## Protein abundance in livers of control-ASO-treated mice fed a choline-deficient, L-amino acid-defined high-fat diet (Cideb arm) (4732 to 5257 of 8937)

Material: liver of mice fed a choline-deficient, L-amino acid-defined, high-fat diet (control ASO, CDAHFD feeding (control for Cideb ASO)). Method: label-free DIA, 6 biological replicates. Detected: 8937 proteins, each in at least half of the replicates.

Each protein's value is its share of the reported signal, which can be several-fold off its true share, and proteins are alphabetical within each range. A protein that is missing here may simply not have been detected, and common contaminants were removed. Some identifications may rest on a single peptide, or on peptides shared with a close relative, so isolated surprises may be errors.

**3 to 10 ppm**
- Abi3 – ABI gene family member 3
- Abitram – Protein Abitram
- Acnat2 – Acyl-coenzyme A amino acid N-acyltransferase 2
- Acyp2 – Acylphosphatase-2
- Adcy9 – Adenylate cyclase type 9
- Adgrf5 – Adhesion G protein-coupled receptor F5
- Adgrl2 – Adhesion G protein-coupled receptor L2
- Agmo – Alkylglycerol monooxygenase
- Agpat5 – 1-acyl-sn-glycerol-3-phosphate acyltransferase epsilon
- Akap9 – A-kinase anchor protein 9
- Akt1 – RAC-alpha serine/threonine-protein kinase
- Alg14 – UDP-N-acetylglucosamine transferase subunit ALG14
- Ankle2 – Ankyrin repeat and LEM domain-containing protein 2
- Ankrd28 – Serine/threonine-protein phosphatase 6 regulatory ankyrin repeat subunit A
- Ankrd44 – Serine/threonine-protein phosphatase 6 regulatory ankyrin repeat subunit B
- Antkmt – Adenine nucleotide translocase lysine N-methyltransferase
- Ap4m1 – AP-4 complex subunit mu-1
- Ap4s1 – AP-4 complex subunit sigma-1
- Apaf1 – Apoptotic protease-activating factor 1
- Apba3 – Amyloid-beta A4 precursor protein-binding family A member 3
- Aph1a – Gamma-secretase subunit APH-1A
- Aplp2 – Amyloid beta precursor like protein 2
- Apoc2 – Apolipoprotein C-II
- Apod – Apolipoprotein D
- Arhgap25 – Rho GTPase-activating protein 25
- Arhgef18 – Rho guanine nucleotide exchange factor 18
- Arhgef2 – Rho guanine nucleotide exchange factor 2
- Arhgef26 – Rho guanine nucleotide exchange factor (GEF) 26
- Arhgef6 – Rho guanine nucleotide exchange factor 6
- Arid1a – AT-rich interactive domain-containing protein 1A
- Armc6 – Armadillo repeat-containing protein 6
- Arsa – Arylsulfatase A
- Art4 – Ecto-ADP-ribosyltransferase 4
- Asah2 – Neutral ceramidase
- Atad2b – ATPase family, AAA domain containing 2B
- Atg9a – Autophagy-related protein 9A
- Atp2c1 – Calcium-transporting ATPase type 2C member 1
- Atp6v0a2 – V-type proton ATPase 116 kDa subunit a 2
- Atrx – Transcriptional regulator ATRX
- Avl9 – Late secretory pathway protein AVL9 homolog
- B3galt6 – Beta-1,3-galactosyltransferase 6
- Bcas3 – BCAS3 microtubule associated cell migration factor
- Bcat2 – Branched-chain-amino-acid aminotransferase, mitochondrial
- Bcl10 – B-cell lymphoma/leukemia 10
- Bcr – Breakpoint cluster region protein
- Becn1 – Beclin-1
- Bfar – Bifunctional apoptosis regulator
- Bicd2 – Protein bicaudal D homolog 2
- Bloc1s2 – Biogenesis of lysosome-related organelles complex 1 subunit 2
- Bmp2k – BMP-2-inducible protein kinase
- Bok – Bcl-2-related ovarian killer protein
- Bola3 – BolA-like protein 3
- Bop1 – Ribosome biogenesis protein BOP1
- Borcs6 – BLOC-1-related complex subunit 6
- Braf – Serine/threonine-protein kinase B-raf
- Brd2 – Bromodomain-containing protein 2
- Brd8 – Bromodomain-containing protein 8
- Brix1 – Ribosome biogenesis protein BRX1 homolog
- Caap1 – Caspase activity and apoptosis inhibitor 1
- Cadm3 – Cell adhesion molecule 3
- Calcoco1 – Calcium-binding and coiled-coil domain-containing protein 1
- Camsap3 – Calmodulin-regulated spectrin-associated protein 3
- Capn7 – Calpain-7
- Casp9 – Caspase-9
- Cav1 – Caveolin-1
- Cavin3 – Caveolae-associated protein 3
- Cbfb – Core-binding factor subunit beta
- Cc2d1b – Coiled-coil and C2 domain-containing protein 1B
- Ccdc167 – Coiled-coil domain-containing protein 167
- Ccnk – Cyclin-K
- Cd48 – CD48 antigen
- Cd63 – CD63 antigen
- Cdc16 – Cell division cycle protein 16 homolog
- Cdc23 – Cell division cycle protein 23 homolog
- Cdc40 – Pre-mRNA-processing factor 17
- Cdk18 – Cyclin-dependent kinase 18
- Cebpa – CCAAT/enhancer-binding protein alpha
- Cebpz – CCAAT/enhancer-binding protein zeta
- Cebpzos – Protein CEBPZOS
- Cep43 – Centrosomal protein 43
- Ces1h – Carboxylic ester hydrolase
- Cetn3 – Centrin-3
- Chmp2b – Charged multivesicular body protein 2b
- Chmp7 – Charged multivesicular body protein 7
- Churc1 – Protein Churchill
- Clcn7 – H(+)/Cl(-) exchange transporter 7
- Clec2d – C-type lectin domain family 2 member D
- Cmc4 – Cx9C motif-containing protein 4
- Cnot6l – CCR4-NOT transcription complex subunit 6-like
- Colec11 – Collectin-11
- Coq10a – Coenzyme Q10A
- Cpne2 – Copine-2
- Crbn – Protein cereblon
- Creb3l3 – Cyclic AMP-responsive element-binding protein 3-like protein 3
- Crybg1 – Crystallin beta-gamma domain containing 1
- Ctdnep1 – CTD nuclear envelope phosphatase 1
- Ctdp1 – RNA polymerase II subunit A C-terminal domain phosphatase
- Ctsg – Cathepsin G
- Ctu2 – Cytoplasmic tRNA 2-thiolation protein 2
- Cuta – Protein CutA
- Cux1 – Homeobox protein cut-like 1
- Cwc27 – Spliceosome-associated protein CWC27 homolog
- Cyp2c69 – Cytochrome P450, family 2, subfamily c, polypeptide 69
- Cyria – CYFIP-related Rac1 interactor A
- D3Ertd751e – UPF0462 protein C4orf33 homolog
- Daam1 – Disheveled-associated activator of morphogenesis 1
- Daglb – Diacylglycerol lipase-beta
- Dbn1 – Drebrin
- Dbr1 – Lariat debranching enzyme
- Dctn5 – Dynactin subunit 5
- Dctn6 – Dynactin subunit 6
- Dcun1d2/Dcun1d1 – DCN1-like protein 2
- Ddx56 – Probable ATP-dependent RNA helicase DDX56
- Ddx59 – Probable ATP-dependent RNA helicase DDX59
- Ddx60 – DExD/H box helicase 60
- Dennd2d – DENN domain-containing protein 2D
- Dhx16 – RNA helicase
- Dhx38 – RNA helicase
- Dhx8 – ATP-dependent RNA helicase DHX8
- Dimt1 – Dimethyladenosine transferase
- Dmtn – Dematin
- Dnaaf10 – Dynein axonemal assembly factor 10
- Dnaaf5 – Dynein axonemal assembly factor 5
- Dnajc15 – DnaJ homolog subfamily C member 15
- Dnajc21 – DnaJ homolog subfamily C member 21
- Dock4 – Dedicator of cytokinesis protein 4
- Dock8 – Dedicator of cytokinesis protein 8
- Dph2 – 2-(3-amino-3-carboxypropyl)histidine synthase subunit 2
- Dpp8 – Dipeptidyl peptidase 8
- Dus3l – tRNA-dihydrouridine(47) synthase [NAD(P)(+)]-like
- Dxo – Decapping and exoribonuclease protein
- Dym – Dymeclin
- Ecscr – Endothelial cell-specific chemotaxis regulator
- Edem1 – ER degradation-enhancing alpha-mannosidase-like protein 1
- Eef1akmt4-Ece2/Eef1akmt4 – EEF1AKMT4-ECE2 readthrough transcript protein
- Efemp1 – EGF-containing fibulin-like extracellular matrix protein 1
- Elof1 – Transcription elongation factor 1 homolog
- Emc9 – ER membrane protein complex subunit 9
- Eml1 – Echinoderm microtubule-associated protein-like 1
- Enpp2 – Autotaxin
- Enpp5 – Ectonucleotide pyrophosphatase/phosphodiesterase family member 5
- Entpd2 – Ectonucleoside triphosphate diphosphohydrolase 2
- Entpd8 – Ectonucleoside triphosphate diphosphohydrolase 8
- Epha2 – Ephrin type-A receptor 2
- Epn2 – Epsin-2
- Erbb3 – Receptor tyrosine-protein kinase erbB-3
- Eri3 – ERI1 exoribonuclease 3
- Evi2b – Protein EVI2B
- Exoc6b – Exocyst complex component 6B
- Extl2 – Exostosin-like 2
- F7 – Coagulation factor VII
- Fam120c – Constitutive coactivator of PPAR-gamma-like protein 2
- Fas – Tumor necrosis factor receptor superfamily member 6
- Fbxl8 – F-box/LRR-repeat protein 8
- Fchsd2 – F-BAR and double SH3 domains protein 2
- Fez2 – Fasciculation and elongation protein zeta-2
- Fgr – Tyrosine-protein kinase Fgr
- Fig4 – Polyphosphoinositide phosphatase
- Fmnl1 – Formin-like protein 1
- Fmod – Fibromodulin
- Fnbp1l – Formin-binding protein 1-like
- Fntb – Protein farnesyltransferase subunit beta
- Focad – Focadhesin
- Frmd8 – FERM domain-containing protein 8
- Fryl – FRY like transcription coactivator
- Fuca1 – Tissue alpha-L-fucosidase
- Fv4 – MLV-related proviral Env polyprotein
- Fyb1 – FYN-binding protein 1
- Gabarapl2 – Gamma-aminobutyric acid receptor-associated protein-like 2
- Gabpa – GA-binding protein alpha chain
- Gbp1 – Guanylate-binding protein 1
- Gdpgp1 – GDP-D-glucose phosphorylase 1
- Gemin5 – Gem-associated protein 5
- Gfra1 – GDNF family receptor alpha-1
- Gigyf1 – GRB10-interacting GYF protein 1
- Git1 – ARF GTPase-activating protein GIT1
- Gmeb2 – Glucocorticoid modulatory element-binding protein 2
- Gnb4 – Guanine nucleotide-binding protein subunit beta-4
- Gnpda2 – Glucosamine-6-phosphate deaminase 2
- Gorasp1 – Golgi reassembly-stacking protein 1
- Gpm6a – Neuronal membrane glycoprotein M6-a
- Gpr107 – Protein GPR107
- Gpr180 – Integral membrane protein GPR180
- Gpr89 – Golgi pH regulator
- Grk3/Grk2 – G protein-coupled receptor kinase 3
- Gspt2 – Eukaryotic peptide chain release factor GTP-binding subunit ERF3B
- Gtf2a1 – Transcription initiation factor IIA subunit 1
- Gtf3c2 – General transcription factor 3C polypeptide 2
- Gtf3c3 – General transcription factor IIIC, polypeptide 3
- Gtpbp8 – GTP-binding protein 8
- Gyg1 – Glycogenin-1
- H2bc21/H2bu2/H2bc26 – Histone H2B type 2-E
- Heatr5a – HEAT repeat-containing protein 5A
- Heatr6 – HEAT repeat-containing protein 6
- Herpud2 – Homocysteine-responsive endoplasmic reticulum-resident ubiquitin-like domain member 2 protein
- Hikeshi – Protein Hikeshi
- Hook2 – Protein Hook homolog 2
- Hpgds – Hematopoietic prostaglandin D synthase
- Hspa2 – Heat shock-related 70 kDa protein 2
- Ibtk – Inhibitor of Bruton tyrosine kinase
- Ighv6-3 – Ig heavy chain V-III region U61
- Ighv7-1 – Immunoglobulin heavy variable 7-1
- Ikbke – Inhibitor of nuclear factor kappa-B kinase subunit epsilon
- Il1r1 – Interleukin-1 receptor type 1
- Inpp4a – Inositol polyphosphate-4-phosphatase type I A
- Inpp5a – Inositol polyphosphate-5-phosphatase A
- Inppl1 – Phosphatidylinositol 3,4,5-trisphosphate 5-phosphatase 2
- Ints10 – Integrator complex subunit 10
- IntS13 – Integrator complex subunit 13
- Ints7 – Integrator complex subunit 7
- Ints9 – Integrator complex subunit 9
- Irf5 – Interferon regulatory factor 5
- Irf6 – Interferon regulatory factor 6
- Irf9 – Interferon regulatory factor 9
- Itga2b – Integrin alpha-IIb
- Itga3 – Integrin alpha-3
- Jchain – Immunoglobulin J chain
- Jmjd6 – Bifunctional arginine demethylase and lysyl-hydroxylase JMJD6
- Kank3 – KN motif and ankyrin repeat domain-containing protein 3
- Kct2 – Keratinocyte-associated transmembrane protein 2
- Kdm1a – Lysine-specific histone demethylase 1A
- Kiaa1671 – Uncharacterized protein KIAA1671
- Kiaa2013 – Uncharacterized protein KIAA2013
- Kif2a – Kinesin-like protein KIF2A
- Klhdc4 – Kelch domain-containing protein 4
- Kpna2 – Importin subunit alpha-1
- Ktn1 – Kinectin
- Lacc1 – Purine nucleoside phosphorylase LACC1
- Lamtor4 – Ragulator complex protein LAMTOR4
- Limd1 – LIM domain-containing protein 1
- Lrch1 – Leucine-rich repeat and calponin homology domain-containing protein 1
- Lrrc8a – Volume-regulated anion channel subunit LRRC8A
- Lrrc8d – Volume-regulated anion channel subunit LRRC8D
- Ltbp4 – Latent-transforming growth factor beta-binding protein 4
- Luzp1 – Leucine zipper protein 1
- Magi3 – Membrane-associated guanylate kinase, WW and PDZ domain-containing protein 3
- Map3k5/Map3k15 – Mitogen-activated protein kinase kinase kinase 5
- Mapre2 – Microtubule-associated protein RP/EB family member 2
- Mcc – Mutated in colorectal cancers
- Meaf6 – Chromatin modification-related protein MEAF6
- Med20 – Mediator of RNA polymerase II transcription subunit 20
- Met – Hepatocyte growth factor receptor
- Mettl13 – eEF1A lysine and N-terminal methyltransferase
- Mettl16 – RNA N(6)-adenosine-methyltransferase METTL16
- Mfap1b/Mfap1a – Microfibrillar-associated protein 1B
- Mfsd10 – Major facilitator superfamily domain-containing protein 10
- Mfsd8 – Major facilitator superfamily domain-containing protein 8
- Mgmt – Methylated-DNA--protein-cysteine methyltransferase
- Micu1 – Calcium uptake protein 1, mitochondrial
- Mindy3 – Ubiquitin carboxyl-terminal hydrolase MINDY-3
- Mink1/Map4k4/Tnik – Misshapen-like kinase 1
- Mios – GATOR2 complex protein MIOS
- Mlf2 – Myeloid leukemia factor 2
- Morf4l1 – Mortality factor 4-like protein 1
- Mrfap1 – MORF4 family-associated protein 1
- Mrpl33 – Large ribosomal subunit protein bL33m
- Mrpl51 – Large ribosomal subunit protein mL51
- Mrpl55 – Large ribosomal subunit protein mL55
- Msh6 – DNA mismatch repair protein Msh6
- Msi2 – RNA-binding protein Musashi homolog 2
- Mst1 – Hepatocyte growth factor-like protein
- Mta1 – Metastasis-associated protein MTA1
- Mta3 – Metastasis-associated protein MTA3
- Mtfr1 – Mitochondrial fission regulator 1
- Mthfsd – Methenyltetrahydrofolate synthase domain-containing protein
- Mtmr12 – Myotubularin-related protein 12
- Mtrf1l – Peptide chain release factor 1-like, mitochondrial
- Mvd – Diphosphomevalonate decarboxylase
- Myd88 – Myeloid differentiation primary response protein MyD88
- Myo7a – Unconventional myosin-VIIa
- N4bp2l1 – NEDD4-binding protein 2-like 1
- Naaa – N-acylethanolamine-hydrolyzing acid amidase
- Nacc1 – Nucleus accumbens-associated protein 1
- Nbr1 – Next to BRCA1 gene 1 protein
- Ncf1 – Neutrophil cytosol factor 1
- Nck2 – Cytoplasmic protein NCK2
- Nckap1l – Nck-associated protein 1-like
- Nectin3 – Nectin-3
- Nedd4l – E3 ubiquitin-protein ligase NEDD4-like
- Nelfcd – Negative elongation factor D
- Nes – Nestin
- Neu1 – Sialidase-1
- Nfkbia – NF-kappa-B inhibitor alpha
- Nfkbib – NF-kappa-B inhibitor beta
- Nfxl1 – Nuclear transcription factor, X-box binding-like 1
- Nhsl3 – NHS-like protein 3
- Nob1 – RNA-binding protein NOB1
- Nop10 – H/ACA ribonucleoprotein complex subunit 3
- Nostrin – Nostrin
- Notch2 – Neurogenic locus notch homolog protein 2
- Nsa2 – Ribosome biogenesis protein NSA2 homolog
- Nsun6 – tRNA (cytosine(72)-C(5))-methyltransferase NSUN6
- Nt5dc2 – 5'-nucleotidase domain containing 2
- Nt5dc3 – 5'-nucleotidase domain-containing protein 3
- Nucks1 – Nuclear ubiquitous casein and cyclin-dependent kinase substrate 1
- Nup43 – Nucleoporin Nup43
- Ogfod3 – 2-oxoglutarate and iron-dependent oxygenase domain-containing protein 3
- Oit3 – Oncoprotein-induced transcript 3 protein
- Osbpl10 – Oxysterol-binding protein-related protein 10
- Oxld1 – Oxidoreductase-like domain-containing protein 1
- Oxnad1 – Oxidoreductase NAD-binding domain-containing protein 1
- Paox – Peroxisomal N(1)-acetyl-spermine/spermidine oxidase
- Parp10 – Protein mono-ADP-ribosyltransferase PARP10
- Parva – Alpha-parvin
- Parvb – Beta-parvin
- Pcid2 – PCI domain-containing protein 2
- Pcmtd2 – Protein-L-isoaspartate O-methyltransferase domain-containing protein 2
- Pde2a – cGMP-dependent 3',5'-cyclic phosphodiesterase
- Pde6d – Retinal rod rhodopsin-sensitive cGMP 3',5'-cyclic phosphodiesterase subunit delta
- Pdpk1 – 3-phosphoinositide-dependent protein kinase 1
- Pdzd8 – PDZ domain-containing protein 8
- Pex2 – Peroxisome biogenesis factor 2
- Phaf1 – Phagosome assembly factor 1
- Phf3 – PHD finger protein 3
- Phka1 – Phosphorylase b kinase regulatory subunit alpha, skeletal muscle isoform
- Phospho1 – Phosphoethanolamine/phosphocholine phosphatase
- Pid1 – PTB-containing, cubilin and LRP1-interacting protein
- Pih1d1 – PIH1 domain-containing protein 1
- Pik3ca – Phosphatidylinositol 4,5-bisphosphate 3-kinase catalytic subunit alpha isoform
- Pik3cb – Phosphatidylinositol 4,5-bisphosphate 3-kinase catalytic subunit beta isoform
- Pip4k2b – Phosphatidylinositol 5-phosphate 4-kinase type-2 beta
- Pkp4 – Plakophilin-4
- Pla1a – Phospholipase A1 member A
- Pla2g7 – Platelet-activating factor acetylhydrolase
- Plcb1 – 1-phosphatidylinositol 4,5-bisphosphate phosphodiesterase beta-1
- Plcg2 – 1-phosphatidylinositol 4,5-bisphosphate phosphodiesterase gamma-2
- Podxl – Podocalyxin
- Poglut2 – Protein O-glucosyltransferase 2
- Polb – DNA polymerase beta
- Pold2 – DNA polymerase delta subunit 2
- Pold3 – DNA polymerase delta subunit 3
- Polg – DNA polymerase subunit gamma-1
- Polr2c – DNA-directed RNA polymerase II subunit RPB3
- Polr2j – DNA-directed RNA polymerase II subunit RPB11
- Polr2m – DNA-directed RNA polymerase II subunit GRINL1A
- Pomt1 – Protein O-mannosyl-transferase 1
- Pop1 – Processing of 1, ribonuclease P/MRP family, (S. cerevisiae)
- Pop5 – Ribonuclease P/MRP protein subunit POP5
- Ppfia1 – Ppfia1 protein
- Ppil3 – Peptidyl-prolyl cis-trans isomerase-like 3
- Ppl – Periplakin
- Ppp1r10 – Serine/threonine-protein phosphatase 1 regulatory subunit 10
- Ppp1r9b – Neurabin-2
- Pqbp1 – Polyglutamine-binding protein 1
- Praf2 – PRA1 family protein 2
- Prkca – Protein kinase C alpha type
- Prkd2/Prkd3 – Serine/threonine-protein kinase D2
- Prkd3 – Serine/threonine-protein kinase D3
- Prps1l1 – ribose-phosphate diphosphokinase
- Psd3 – PH and SEC7 domain-containing protein 3
- Ptcd1 – Pentatricopeptide repeat-containing protein 1, mitochondrial
- Ptk2b – Protein-tyrosine kinase 2-beta
- Ptpn2 – Tyrosine-protein phosphatase non-receptor type 2
- Ptpn3 – Tyrosine-protein phosphatase non-receptor type 3
- Ptprf – Receptor-type tyrosine-protein phosphatase F
- Ptprj – Receptor-type tyrosine-protein phosphatase eta
- Pum2 – Pumilio homolog 2
- Pum3 – Pumilio homolog 3
- Pus7 – Pseudouridylate synthase 7 homolog
- Pus7l – Pseudouridylate synthase PUS7L
- Pxdc1 – PX domain-containing protein 1
- Pxdn – Peroxidasin homolog
- Pycr2/Pycr1 – Pyrroline-5-carboxylate reductase 2
- Q8C5K5 – Uncharacterized protein CXorf38 homolog
- Q9CWU4 – UPF0690 protein C1orf52 homolog
- Q9CYI0 – Protein Njmu-R1
- Rab27b – Ras-related protein Rab-27B
- Rab3ip – Rab-3A-interacting protein
- Rabgap1l – Rab GTPase-activating protein 1-like
- Rabl6 – Rab-like protein 6
- Rad50 – DNA repair protein RAD50
- Ralbp1 – RalA-binding protein 1
- Ranbp9 – Ran-binding protein 9
- Rap2b – Ras-related protein Rap-2b
- Rbbp5 – Retinoblastoma-binding protein 5
- Rbbp6 – E3 ubiquitin-protein ligase RBBP6
- Rbfox2 – RNA binding protein fox-1 homolog 2
- Rbm27 – RNA-binding protein 27
- Rbm4b/Rbm4 – RNA-binding protein 4B
- Rcbtb1/Rcbtb2 – RCC1 and BTB domain-containing protein 1
- Reps2 – RalBP1-associated Eps domain-containing protein 2
- Rfc4 – Replication factor C subunit 4
- Rfc5 – Replication factor C subunit 5
- Rgl3 – Ral guanine nucleotide dissociation stimulator-like 3
- Rhag – Ammonium transporter Rh type A
- Rhpn2 – Rhophilin-2
- Rictor – Rapamycin-insensitive companion of mTOR
- Ripk3 – Receptor-interacting serine/threonine-protein kinase 3
- Rlig1 – RNA ligase 1
- Rnf170 – E3 ubiquitin-protein ligase RNF170
- Rnf2 – E3 ubiquitin-protein ligase RING2
- Rnf20 – E3 ubiquitin-protein ligase BRE1A
- Rpap3 – RNA polymerase II-associated protein 3
- Rps19bp1 – Active regulator of SIRT1
- Saa2 – Serum amyloid A-2 protein
- Sap18 – Histone deacetylase complex subunit SAP18
- Sash1 – SAM and SH3 domain-containing protein 1
- Scaf11 – SR-related CTD-associated factor 11
- Sco1 – Protein SCO1 homolog, mitochondrial
- Sdcbp – Syntenin-1
- Sdr42e1 – Short-chain dehydrogenase/reductase family 42E member 1
- Septin6 – Septin-6
- Serpinb6b – NK13
- Sf3b5 – Splicing factor 3B subunit 5
- Sgsh – Heparan N-sulfatase
- Sh2b1 – SH2B adapter protein 1
- Sh3bp2 – SH3 domain-binding protein 2
- Sh3kbp1 – SH3 domain-containing kinase-binding protein 1
- Slc15a4 – Solute carrier family 15 member 4
- Slc17a2 – Sodium-dependent phosphate transport protein 3
- Slc17a3 – Solute carrier family 17 (sodium phosphate), member 3
- Slc22a23 – Solute carrier family 22 member 23
- Slc25a24 – Mitochondrial adenyl nucleotide antiporter SLC25A24
- Slc25a46 – Mitochondrial outer membrane protein SLC25A46
- Slc2a1 – Solute carrier family 2, facilitated glucose transporter member 1
- Slc30a6 – Zinc transporter 6
- Slc30a9 – Proton-coupled zinc antiporter SLC30A9, mitochondrial
- Slc35b3 – Adenosine 3'-phospho 5'-phosphosulfate transporter 2
- Slc38a7 – Sodium-coupled neutral amino acid transporter 7
- Slc40a1 – Ferroportin
- Slc43a3 – Equilibrative nucleobase transporter 1
- Slc44a1 – Choline transporter-like protein 1
- Slc7a6os – Probable RNA polymerase II nuclear localization protein SLC7A6OS
- Slc9a8 – Sodium/hydrogen exchanger 8
- Slc9a9 – Sodium/hydrogen exchanger 9
- Slfn5 – Schlafen family member 5
- Slx9 – Ribosome biogenesis protein SLX9 homolog
- Smc2 – Structural maintenance of chromosomes protein 2
- Smchd1 – Structural maintenance of chromosomes flexible hinge domain-containing protein 1
- Snupn – Snurportin-1
- Snx24 – Sorting nexin-24
- Sp3 – Transcription factor Sp3
- Spg11 – Spatacsin
- Spin1 – Spindlin-1
- Sptlc1 – Serine palmitoyltransferase 1
- Steep1 – STING ER exit protein
- Stk16 – Serine/threonine-protein kinase 16
- Stk3 – Serine/threonine-protein kinase 3
- Stra6l – Stimulated by retinoic acid gene 6 protein-like
- Stxbp1 – Syntaxin-binding protein 1
- Synpo – Synaptopodin
- Szrd1 – SUZ RNA-binding domain-containing
- Tacc1 – Transforming acidic coiled-coil-containing protein 1
- Tanc1 – Protein TANC1
- Tarbp2 – RISC-loading complex subunit TARBP2
- Tbc1d2b – TBC1 domain family member 2B
- Tbck – TBC domain-containing protein kinase-like protein
- Tbl1xr1/Tbl1x – F-box-like/WD repeat-containing protein TBL1XR1
- Tdrd3 – Tudor domain-containing protein 3
- Tefm – Transcription elongation factor, mitochondrial
- Thoc3 – THO complex subunit 3
- Tk2 – Thymidine kinase 2, mitochondrial
- Tlr3 – Toll-like receptor 3
- Tmcc1 – Transmembrane and coiled-coil domains protein 1
- Tmem104 – Transmembrane protein 104
- Tmem123 – Porimin
- Tmem126b – Complex I assembly factor TMEM126B, mitochondrial
- Tmem129 – E3 ubiquitin-protein ligase TM129
- Tmem165 – Putative divalent cation/proton antiporter TMEM165
- Tmem192 – Transmembrane protein 192
- Tmem220 – Transmembrane protein 220
- Tmem238 – Transmembrane protein 238
- Tmem62 – Transmembrane protein 62
- Tmem87a – Transmembrane protein 87A
- Tmem9 – Proton-transporting V-type ATPase complex assembly regulator TMEM9
- Tnfaip8l1 – Tumor necrosis factor alpha-induced protein 8-like protein 1
- Tnfaip8l2 – Tumor necrosis factor alpha-induced protein 8-like protein 2
- Tomm40l – Mitochondrial import receptor subunit TOM40B
- Top3b – DNA topoisomerase 3-beta-1
- Tor3a – Torsin-3A
- Trim47 – E3 ubiquitin-protein ligase TRIM47
- Trmt1 – tRNA (guanine(26)-N(2))-dimethyltransferase
- Trmt5 – tRNA (guanine(37)-N(1))-methyltransferase
- Trmt6 – tRNA (adenine(58)-N(1))-methyltransferase non-catalytic subunit TRM6
- Tsen34 – tRNA-splicing endonuclease subunit Sen34
- Ttc32 – Tetratricopeptide repeat protein 32
- Ttc4 – Tetratricopeptide repeat protein 4
- Ttc9c – Tetratricopeptide repeat protein 9C
- Tubgcp2 – Gamma-tubulin complex component 2
- Tubgcp4 – Gamma-tubulin complex component 4
- Tusc2 – Tumor suppressor candidate 2
- Twsg1 – Twisted gastrulation protein homolog 1
- Txnrd3 – Thioredoxin reductase 3
- Tyk2 – Non-receptor tyrosine-protein kinase TYK2
- Uba52 – Ubiquitin-ribosomal protein eL40 fusion protein
- Ube2j2 – Ubiquitin-conjugating enzyme E2 J2
- Ubl5 – Ubiquitin-like protein 5
- Ubl7 – Ubiquitin-like protein 7
- Ubr1 – E3 ubiquitin-protein ligase UBR1
- Ubr3 – E3 ubiquitin-protein ligase UBR3
- Upf3b – UPF3 regulator of nonsense transcripts homolog B (yeast)
- Uqcc5 – Ubiquinol-cytochrome c reductase complex assembly factor 5
- Usp25 – Ubiquitin carboxyl-terminal hydrolase 25
- Utp18 – U3 small nucleolar RNA-associated protein 18 homolog
- Utp6 – U3 small nucleolar RNA-associated protein 6 homolog
- Uvrag – UV radiation resistance-associated protein
- Vamp3 – Vesicle-associated membrane protein 3
- Vamp5 – Vesicle-associated membrane protein 5
- Vps13a – Intermembrane lipid transfer protein VPS13A
- Vps33b – Vacuolar protein sorting-associated protein 33B
- Vps41 – Vacuolar protein sorting-associated protein 41 homolog
- Vps52 – Vacuolar protein sorting-associated protein 52 homolog
- Vrk2 – Serine/threonine-protein kinase VRK2
- Vti1a – Vesicle transport through interaction with t-SNAREs homolog 1A
- Wapl – Wings apart-like protein homolog
- Wdfy2 – WD repeat and FYVE domain-containing protein 2
- Wdr3 – WD repeat-containing protein 3
- Wdr46 – WD repeat-containing protein 46
- Wdr7 – WD repeat-containing protein 7
- Wdr70 – WD repeat-containing protein 70
- Wdr73 – Integrator complex assembly factor WDR73
- Wdr74 – WD repeat-containing protein 74
- Xaf1 – XIAP-associated factor 1
- Xpc – DNA repair protein complementing XP-C cells homolog
- Yif1a – Protein YIF1A
- Yrdc – Threonylcarbamoyl-AMP synthase
- Ythdf1 – YTH domain-containing family protein 1
- Zbtb7a – Zinc finger and BTB domain-containing protein 7A
- Zc3h4 – Zinc finger CCCH domain-containing protein 4
- Zfp384 – Zinc finger protein 384
- Zfyve16 – Zinc finger FYVE domain-containing protein 16
- Zhx2 – Zinc fingers and homeoboxes protein 2
- Zmat2 – Zinc finger matrin-type protein 2
- Znf593 – Zinc finger protein 593
- Znrf2 – E3 ubiquitin-protein ligase ZNRF2
- Zswim8 – Zinc finger SWIM domain-containing protein 8